Cold shock domain-containing protein C2 (CSDC2) in Homo sapiens [Q9Y534]

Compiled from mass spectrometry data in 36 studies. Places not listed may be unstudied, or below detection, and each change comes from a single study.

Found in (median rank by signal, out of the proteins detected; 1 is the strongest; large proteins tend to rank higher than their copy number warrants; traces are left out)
- heart left ventricle | #2100 of 5500 (3 studies, 700 to 2600)
- right ventricle myocardium | #1400 of 2600 (1 study)
- cortical organoids | #2200 of 6100 (1 study)
- left atrium | #2100 of 5300 (1 study)
- interventricular septum | #2100 of 5400 (1 study)
- adrenal gland | #2400 of 6300 (1 study)
- left ventricle myocardium | #1600 of 2700 (2 studies, 1500 to 1700)
- left ventricle | #2100 of 4700 (4 studies, 1100 to 2300)
- Purkinje cells | #1900 of 3400 (1 study)
- right atrium | #2400 of 5200 (2 studies, 2100 to 2600)
- heart | #2300 of 4300 (2 studies, 2000 to 2600)
- granulosa cells | #2800 of 4600 (1 study)
- cerebral organoids | #3300 of 6100 (1 study)
- Merkel cell carcinoma xenograft tumor (Homo sapiens with Mus musculus) | #4400 of 11000 (1 study)
- myocardium | #3700 of 6000 (1 study)
- brain | #4100 of 6300 (1 study)
- iPSC-derived astrocytes (Homo sapiens with JC polyomavirus) | #4900 of 7600 (1 study)
- iPSC-derived retinal pigment epithelium | #5100 of 7600 (1 study)
- prefrontal cortex | #5800 of 8500 (1 study)

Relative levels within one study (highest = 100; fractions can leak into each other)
- SNU-182 cells 100, HLE cells 31, HLF cells 19, HuH-6 cells 1
- SNU-182 cells 100, HLE cells 31, HLF cells 19, Huh-6 cells 1

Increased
- 10-week cortical organoids differentiated from human induced pluripotent stem cells vs human induced pluripotent stem cells (UCLiOO017-A-1 line) | cortical organoids (IDMA medium) vs undifferentiated iPSCs | quantified only in IDMA organoid (n=3)
- 10-week cortical organoids differentiated from human induced pluripotent stem cells vs human induced pluripotent stem cells (UCLiOO017-A-1 line) | cortical organoids (BrainPhys medium) vs undifferentiated iPSCs | quantified only in BrainPhys organoid (n=3)
- human HEK293 cells | ATP5F1B knockout vs wild type | quantified only in ATP5F1B KO (n=3)
- proliferative early-passage human IMR90 lung fibroblasts | DMAG-17 (3 days) vs untreated | 2.8x (n=3)
- human iPSC-derived (KOLF2.1J) neurons differentiated for 21 days | H1N1 (MOI 5, 48 h) vs mock infection | 1.8x (n=3)
- human iPSC-derived (KOLF2.1J) neurons differentiated for 21 days | H1N1 (MOI 5, 5 days) vs mock infection | 1.9x (n=3)

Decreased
- cultured human cells (FamC set) | Torin plus ATR inhibitor vs Torin alone | 1.4x (n=4)
- NP-40-soluble fraction of human IMR90 lung fibroblasts | replicative senescent vs proliferative | 3.3x (n=4)
- human IMR90 lung fibroblasts | 8 uM Bortezomib (4 h) vs untreated, proliferative cells | 1.9x (n=4)
- human IMR90 lung fibroblasts | 8 uM Bortezomib (4 h) vs untreated, senescent cells | 1.6x (n=4)
- human induced pluripotent stem cells 201B7 vs human dermal fibroblasts HDF1388 in culture | iPSC 201B7 vs parental dermal fibroblasts | quantified only in Fibroblasts (n=3)
- human SH-SY5Y neuroblastoma cells | differentiation for 10 days vs undifferentiated, wild type | 3.2x (n=3)

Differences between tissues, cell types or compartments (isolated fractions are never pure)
- Homo sapiens | HLE cells vs PH5CH hepatocytes | quantified only in HLE (n=3)

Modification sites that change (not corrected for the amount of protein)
- S19 phosphorylation (Q9Y534): human ML-1 cells | 10% serum (10 min) vs untreated | 4.1x higher (n=4)
- S32 phosphorylation (Q9Y534): left ventricle myocardium of adult humans | advanced heart failure vs non-failing control | 2.9x lower (n=8)
- S47 phosphorylation (Q9Y534): left ventricle myocardium of adult humans | advanced heart failure vs non-failing control | 1.7x lower (n=8)
- S47 phosphorylation (Q9Y534): human HEK293 cells | 14H SGK inhibitor vs DMSO, both with IGF1 | 1.7x lower (n=3)
- S47 phosphorylation (Q9Y534): human ML-1 cells | 10% serum (10 min) vs untreated | 3x lower (n=4)
- S47 phosphorylation (Q9Y534): human pluripotent stem cells differentiating into cerebral organoids | 8 days vs 0 min of differentiation | 2.2x higher (n=4)
- S47 phosphorylation (Q9Y534): human SW837 colorectal cancer cells | MRTX1257 (24 h) vs DMSO | 1.8x higher (n=4)
- S58 phosphorylation (Q9Y534): human pluripotent stem cells differentiating into cerebral organoids | 8 days vs 0 min of differentiation | 2.2x higher (n=4)